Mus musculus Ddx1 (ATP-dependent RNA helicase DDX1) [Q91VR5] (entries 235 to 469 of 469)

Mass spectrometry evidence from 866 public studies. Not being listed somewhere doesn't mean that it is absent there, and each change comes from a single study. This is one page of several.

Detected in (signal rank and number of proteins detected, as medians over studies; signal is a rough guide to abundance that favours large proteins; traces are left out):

  C2C12 myotubes  no. 760 of 3700 (4 studies, 350 to 1300)
  J774A.1 cells  no. 970 of 5900 (1 study)
  forearm bone  no. 1000 of 6400 (1 study)
  2-cell embryo  no. 550 of 1800 (2 studies, 400 to 710)
  spinal cord macrophages  no. 1200 of 8400 (1 study)
  epididymal white adipose tissue  no. 890 of 4800 (5 studies, 610 to 1300)
  liver  no. 870 of 4500 (93 studies, middle half 610 to 1100)
  pancreatic cancer organoids  no. 940 of 5100 (1 study)
  muscle-tendon junction  no. 770 of 3400 (1 study)
  cochlea  no. 480 of 1300 (1 study)
  femur  no. 1000 of 6200 (1 study)
  pelvis  no. 1000 of 6100 (1 study)
  calvarial osteoblasts  no. 930 of 4800 (1 study)
  intestinal crypts  no. 820 of 3800 (2 studies, 650 to 1000)
  dorsal root ganglion macrophages  no. 580 of 1900 (1 study)
  quadriceps muscle  no. 760 of 3100 (3 studies, 610 to 1200)
  calvaria  no. 930 of 4600 (1 study)
  brainstem  no. 970 of 5000 (2 studies, 890 to 1000)
  peripheral nerve  no. 750 of 2900 (1 study)
  Hoxb8-FL cells  no. 710 of 2600 (1 study)
  hypothalamus  no. 870 of 3900 (9 studies, middle half 690 to 1100)
  cerebellum  no. 820 of 3500 (12 studies, middle half 680 to 960)
  small intestine epithelium  no. 910 of 4200 (2 studies, 860 to 960)
  middle cerebral artery  no. 460 of 1100 (1 study)
  C2C12 myoblasts  no. 580 of 1700 (1 study)
  ear dermis  no. 630 of 2000 (1 study)
  heart  no. 860 of 3600 (33 studies, middle half 730 to 1200)
  embryonic heart ventricle  no. 320 of 500 (1 study)
  hepatocytes  no. 910 of 3900 (5 studies, 320 to 1800)
  intestinal epithelial cells  no. 1200 of 7300 (1 study)
  CT26 cells  no. 670 of 2100 (1 study)
  bone marrow  no. 970 of 4400 (4 studies, 550 to 1200)
  motor cortex  no. 660 of 2100 (1 study)
  primary hepatocytes  no. 1000 of 4900 (2 studies, 880 to 1200)
  cortical GFP-negative cells  no. 930 of 3900 (2 studies, 800 to 1100)
  bone marrow inflammatory monocytes  no. 1200 of 6700 (1 study)
  colon crypt stem cells  no. 600 of 1600 (1 study)
  3T3-L1 adipocytes  no. 820 of 3000 (1 study)
  bone marrow monocytes  no. 970 of 4100 (1 study)
  splenic red pulp macrophages  no. 1200 of 6400 (1 study)
  triceps brachii muscle  no. 680 of 2000 (1 study)
  aortic arch  no. 670 of 1900 (2 studies, 360 to 980)
  brain endothelial cells  no. 930 of 3700 (6 studies, 410 to 1500)
  hepatocellular carcinoma tumor  no. 510 of 1100 (1 study)
  brown adipose tissue  no. 1000 of 4500 (10 studies, middle half 840 to 1300)
  bone marrow-derived macrophages  no. 930 of 3600 (13 studies, middle half 510 to 1000)
  bone marrow stromal cells  no. 440 of 800 (1 study)
  skin  no. 800 of 2600 (4 studies, 420 to 1000)
  dentate gyrus  no. 970 of 3800 (2 studies, 920 to 1000)
  RIL-175 cells  no. 690 of 1900 (1 study)
  heart infarct border zone  no. 850 of 2900 (1 study)
  cornea  no. 540 of 1100 (1 study)
  gonadal white adipocytes  no. 1400 of 7600 (1 study)
  splenic CD4+ T cells  no. 670 of 1700 (1 study)
  colon absorptive progenitor cells  no. 660 of 1600 (1 study)
  aorta  no. 980 of 3600 (5 studies, 570 to 1300)
  tendon  no. 900 of 3000 (2 studies, 750 to 1000)
  osteoclasts  no. 970 of 3400 (1 study)
  left ventricle  no. 1100 of 4700 (6 studies, 630 to 1600)
  metaphase II oocytes  no. 670 of 1600 (1 study)
  medial prefrontal cortex  no. 820 of 2400 (1 study)
  Hoxb8-derived neutrophils  no. 1000 of 3900 (1 study)
  superior mesenteric artery  no. 830 of 2400 (1 study)
  lung tumor-derived cells  no. 720 of 1800 (1 study)
  skeletal muscle  no. 970 of 3300 (15 studies, middle half 710 to 1000)
  colon enterocytes  no. 660 of 1500 (1 study)
  spinal cord  no. 980 of 3300 (5 studies, 500 to 1200)
  gastrocnemius muscle  no. 1000 of 3400 (5 studies, 610 to 1400)
  sperm  no. 1200 of 4600 (2 studies, 780 to 1500)
  back skin dermis  no. 760 of 1900 (1 study)
  corpus callosum  no. 1200 of 5100 (2 studies, 840 to 1700)
  γδT17 cells  no. 1400 of 6100 (1 study)
  GT1-7 cells  no. 1100 of 3700 (1 study)
  right ventricle  no. 1200 of 4800 (4 studies, 710 to 1600)
  soleus muscle  no. 1200 of 4200 (7 studies, 750 to 1600)
  bone marrow neutrophils  no. 1100 of 4000 (3 studies, 700 to 1300)
  colonic mucus  no. 710 of 1500 (1 study)
  tibialis anterior muscle  no. 820 of 2000 (3 studies, 660 to 980)
  cerebral microvessels  no. 890 of 2300 (1 study)
  aortic root  no. 920 of 2400 (1 study)
  kidney cortex  no. 780 of 1700 (2 studies, 780 to 790)
  colon tuft cells  no. 540 of 830 (1 study)
  Y1 cells  no. 1100 of 3400 (1 study)
  extensor digitorum longus muscle  no. 1100 of 3400 (2 studies, 860 to 1400)
  small mesenteric artery  no. 650 of 1100 (1 study)
  gonadal adipose tissue  no. 1600 of 6400 (1 study)
  kidney abscess (Mus musculus with Staphylococcus aureus)  no. 910 of 2100 (1 study)
  adipose tissue  no. 1700 of 6500 (1 study)
  Hepa 1-6 cells  no. 1600 of 6100 (2 studies, 1100 to 2100)
  prostate  no. 1100 of 3100 (2 studies, 970 to 1300)
  subcutaneous white adipose tissue  no. 1600 of 6100 (3 studies, 1400 to 1600)
  ventral mesencephalon  no. 800 of 1500 (1 study)
  liver-recruited macrophages  no. 1500 of 4600 (1 study)
  Pfa1 embryonic fibroblasts  no. 940 of 1900 (1 study)
  synovial fluid  no. 960 of 2000 (1 study)
  EpH4 cells  no. 930 of 1800 (1 study)
  colon secretory progenitor cells  no. 740 of 1100 (1 study)
  flexor digitorum brevis muscle  no. 900 of 1700 (1 study)
  nucleus accumbens  no. 930 of 1700 (4 studies, 720 to 1300)
  medial forebrain bundle  no. 880 of 1500 (1 study)
  bone marrow-derived dendritic cells  no. 1300 of 2900 (2 studies, 1200 to 1400)
  blood myeloid cells  no. 1900 of 6000 (1 study)
  skeletal muscle fibers  no. 980 of 1700 (2 studies, 680 to 1300)
  Purkinje cells  no. 1200 of 2600 (1 study)
  caudate putamen  no. 970 of 1500 (1 study)
  blood plasma  no. 1300 of 2400 (1 study)
  monocytic MDSCs  no. 1100 of 1900 (1 study)
  abscess interface (Mus musculus with Staphylococcus aureus)  no. 1200 of 2200 (1 study)
  bone marrow-derived macrophages (Mus musculus with Mycobacterium avium)  no. 1200 of 2100 (1 study)
  bone marrow-derived dendritic cells (Mus musculus with Murine coronavirus)  no. 1400 of 2600 (1 study)
  cecal submucosal edema  no. 1300 of 2100 (1 study)
  renal proximal tubule cells  no. 1300 of 2000 (1 study)
  cerebrospinal fluid  no. 1600 of 2800 (1 study)
  rectus femoris muscle  no. 1600 of 2700 (1 study)
  mammary xenograft tumor (Homo sapiens with Mus musculus)  no. 3200 of 8100 (1 study)
  saliva  no. 1900 of 2700 (1 study)
  hippocampal graft (Homo sapiens with Mus musculus)  no. 4700 of 7600 (1 study)

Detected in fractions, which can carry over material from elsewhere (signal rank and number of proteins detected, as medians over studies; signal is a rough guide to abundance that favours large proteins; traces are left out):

  retina outer nuclear layer, outer nuclear layer  no. 130 of 3200 (1 study)
  J774 macrophages, light membranes  no. 130 of 3100 (1 study)
  tail tendon, soluble fraction  no. 180 of 2600 (1 study)
  early differentiated embryonic stem cells, chromatin  no. 240 of 4200 (1 study)
  retina, membranes  no. 190 of 2600 (2 studies, 130 to 260)
  C2C12 cells, nucleus  no. 290 of 5800 (1 study)
  C2C12 cells, cytoplasm  no. 330 of 6900 (1 study)
  epiblast stem cells, chromatin  no. 260 of 4000 (1 study)
  heart left ventricle, soluble fraction  no. 270 of 3800 (1 study)
  brain, pericentric heterochromatin  no. 250 of 2800 (1 study)
  embryonic stem cells, nuclear extract  no. 280 of 3200 (2 studies, 200 to 370)
  RAW264.7 cells, phagosomes  no. 260 of 2800 (1 study)
  primary myoblasts, cytoplasm  no. 320 of 3800 (1 study)
  pachytene/diplotene/diakinesis spermatocytes, chromatin  no. 240 of 2000 (1 study)
  embryonic stem cells, chromatin  no. 310 of 3500 (5 studies, 130 to 940)
  leptotene/zygotene spermatocytes, chromatin  no. 220 of 1700 (1 study)
  testis, 80S ribosomes  no. 200 of 1400 (1 study)
  mesothelial cells, membranes  no. 430 of 6000 (1 study)
  retina photoreceptor segments, photoreceptor segments  no. 300 of 3000 (1 study)
  pancreas, soluble fraction  no. 350 of 4000 (1 study)
  B16-F10 cells, protein aggregates  no. 210 of 1400 (1 study)
  liver, nuclear extract  no. 470 of 6500 (1 study)
  embryonic fibroblasts, membranes  no. 360 of 3700 (1 study)
  cortical neurons, membranes  no. 270 of 1900 (1 study)
  embryonic stem cells, cytosol  no. 350 of 3300 (1 study)
  cerebral cortex, synaptoneurosomes  no. 580 of 8600 (1 study)
  forebrain excitatory neurons, nucleus  no. 290 of 2100 (1 study)
  liver, post-nuclear supernatant  no. 390 of 3800 (1 study)
  MH-S cells, extracellular vesicles  no. 450 of 4300 (1 study)
  small intestinal epithelial cells, cytosol  no. 480 of 4900 (1 study)
  cerebral cortex, cytosol  no. 630 of 8200 (1 study)
  frontal cortex, synaptosomes  no. 400 of 3000 (1 study)
  blood plasma, extracellular vesicles  no. 290 of 1500 (1 study)
  mesothelial cells, cytosol  no. 480 of 4200 (1 study)
  brain, nucleus  no. 420 of 3100 (1 study)
  stem cells, chromatin  no. 510 of 4300 (1 study)
  neocortex, 80S ribosomes  no. 370 of 2200 (1 study)
  liver, pericentric heterochromatin  no. 380 of 2100 (1 study)
  embryonic fibroblasts, chromatin gradient fraction 2  no. 360 of 1900 (1 study)
  pluripotent stem cells, chromatin  no. 620 of 5600 (1 study)
  iKras PDAC cells, RNA-bound proteins (OOPS interface)  no. 390 of 2200 (1 study)
  SCLC cells, extracellular vesicles  no. 400 of 2300 (1 study)
  embryonic stem cells, mitotic chromosomes  no. 470 of 3100 (1 study)
  TKE2 cells, extracellular vesicles  no. 300 of 1200 (1 study)
  spinal cord, insoluble fraction  no. 540 of 3800 (1 study)
  small intestinal epithelial cells, membranes  no. 710 of 6400 (1 study)
  kidney, nuclear extract  no. 760 of 7200 (1 study)
  hippocampus, cytosol  no. 800 of 7800 (1 study)
  lung, nuclear extract  no. 800 of 7400 (1 study)
  bone marrow, cytoplasm  no. 800 of 7300 (1 study)
  gastrocnemius muscle, soluble fraction  no. 620 of 4300 (1 study)
  embryonic stem cells, nucleus  no. 620 of 4200 (3 studies, 160 to 620)
  inferior colliculus, synaptosome-enriched P2 fraction  no. 660 of 4700 (1 study)
  liver, cytoplasm  no. 800 of 6600 (1 study)
  heart, decellularized extracellular matrix  no. 500 of 2600 (1 study)
  heart, membranes  no. 610 of 3800 (2 studies, 510 to 710)
  liver, nucleus  no. 530 of 2800 (1 study)
  liver, extracellular matrix  no. 540 of 2800 (1 study)
  induced regulatory T cells, cell surface  no. 500 of 2400 (1 study)
  hepatic stellate cells, cytosol  no. 580 of 3100 (1 study)
  intestinal organoids, mitochondria  no. 540 of 2700 (1 study)
  GT1-7 cells, mitochondria  no. 620 of 3400 (1 study)
  cortical neuron soma, soma  no. 810 of 5800 (1 study)
  skeletal muscle, insoluble fraction  no. 470 of 1800 (1 study)
  hepatic stellate cells, membranes  no. 710 of 3900 (1 study)
  T-cell blasts, exosomes  no. 640 of 3100 (1 study)
  brain, synaptic vesicles  no. 670 of 3100 (1 study)
  iKras PDAC cells, OOPS organic phase  no. 630 of 2600 (1 study)
  brain, membranes  no. 820 of 4300 (2 studies, 760 to 870)
  brain microvessels, microvascular fragments  no. 1200 of 9100 (1 study)
  hippocampus, synaptosomes  no. 1000 of 6400 (2 studies, 630 to 1500)
  cerebral cortex, synaptosomes  no. 1100 of 6400 (2 studies, 660 to 1600)
  skeletal muscle, soluble fraction  no. 800 of 3100 (1 study)
  GT1-7 cells, light organelle pellet  no. 880 of 3500 (1 study)
  brain endothelial cells, extracellular vesicles  no. 1000 of 4900 (1 study)
  T-cell blasts, T-cell immunological synaptosomes  no. 880 of 3300 (1 study)
  bone marrow neutrophils, neutrophil extracellular traps  no. 1100 of 4600 (1 study)
  brown adipocytes, mitochondria  no. 910 of 3200 (1 study)
  dermal microvascular endothelial cells, extracellular vesicles  no. 940 of 3300 (1 study)
  liver, membranes  no. 990 of 3400 (1 study)
  brown adipose tissue, mitochondria  no. 1100 of 4300 (1 study)
  astrocytes, culture medium  no. 1000 of 3400 (1 study)
  striatum, synaptosomes  no. 1500 of 7800 (1 study)
  bone marrow neutrophils, neutrophil extracellular traps (Mus musculus with SFTS virus)  no. 1200 of 4200 (1 study)
  gonadal white adipocytes, culture medium  no. 1600 of 6900 (1 study)
  brain and spinal cord, myelin  no. 1300 of 4400 (1 study)
  bone marrow, membranes  no. 1800 of 8500 (1 study)

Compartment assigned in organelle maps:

  40s ribosomal subunit  E14TG2a cells
  40S ribosome  E14TG2a cells

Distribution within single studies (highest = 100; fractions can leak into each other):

  podocytes 100, mesangial cells 67, glomerular endothelial cells 40
  skeletal muscle 100, spleen 59, lung 58, heart 53, down to kidney 42
  thymus 100, spleen 72, lung 20, kidney 4
  microglia 100, BV-2 cells 40, cultured microglia 35
  small intestine 100, large intestine 78, kidney 68, liver 67, down to heart 35
  fractions of neural stem cells: cytosol 100, whole 59, nucleus 46
  cone photoreceptors 100, rod photoreceptors 65, retina 43
  fractions of 4T1 cells: large extracellular vesicles 100, small extracellular vesicles 89, blebbisomes 65, 2800 g pellet 41, down to motile vesicles 28

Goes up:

  secreted proteins in concentrated culture supernatant of mouse 9091 pancreatic cancer cells; trametinib plus nintedanib (3 days) vs untreated: 2.5x (n=3)
  secreted proteins in concentrated culture supernatant of mouse 9091 pancreatic cancer cells; trametinib plus nintedanib (7 days) vs untreated: 2x (n=3)
  mitochondria isolated from liver of adult C3H/HeJ mice; DEN-induced tumor vs saline-treated liver: 1.5x (n=8)
  primary hepatocytes isolated from liver of adult male C57BL/6NTac mice and 2D-cultured vs liver of adult male C57BL/6NTac mice; 24 h 2D culture of primary hepatocytes vs whole liver: 2.1x (n=8)

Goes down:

  neutrophils differentiated from mouse Hoxb8 cells for 4 days vs mouse Hoxb8 cell-derived progenitors, before differentiation; day 4 neutrophils vs day 0 progenitors, control cells: 1.9x (n=3)
  matrix vesicles isolated from extracellular matrix of MC3T3-E1 mouse osteoblast cultures; day 21 vs day 7 of osteogenic differentiation: 1.5x (n=3)

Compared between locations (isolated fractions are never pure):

  extracellular vesicles from mouse 4T1 breast cancer cells; MoVes vs small EVs: 2.8x lower (n=3)
  extracellular vesicles from mouse 4T1 breast cancer cells; MoVes vs large EVs: 4x lower (n=3)
  Mus musculus; GFP-positive interneurons vs GFP-negative cells, both sham: 1.7x higher (n=6)
  Mus musculus; dentate gyrus granule cells vs CA pyramidal cells: 1.8x higher (n=2)
  Mus musculus nuclear extract; kidney vs liver, ZT4: 1.7x lower (n=3)
  Mus musculus; lung vs kidney: 4.8x higher (n=3)
  Mus musculus membranes; lung vs liver: 4.3x higher (n=3)
  Mus musculus nuclear extract; lung vs liver, ZT7: 2.2x lower (n=3)
  Mus musculus; mesangial cells vs endothelial cells: 1.7x higher (n=5)
  mouse neural stem cells; nucleus vs cytosol: 2.2x lower (n=4)
  Mus musculus; podocytes vs endothelial cells: 2.3x higher (n=5)
  Mus musculus; outer nuclear layer vs photoreceptor segments, in control mice: 2.6x higher (n=6)
  Mus musculus T-cell blasts; TIS vs parental cell lysate: 2.2x lower (n=3)
  Mus musculus T-cell blasts; exosomes vs parental cell lysate: 1.8x lower (n=3)

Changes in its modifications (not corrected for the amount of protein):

  S481 phosphorylation (Q91VR5): quiescent primary lung fibroblasts from mice, grown to confluence in culture; 32 °C vs 37 °C, both in 350 mOsm/l medium: 1.5x higher (n=2)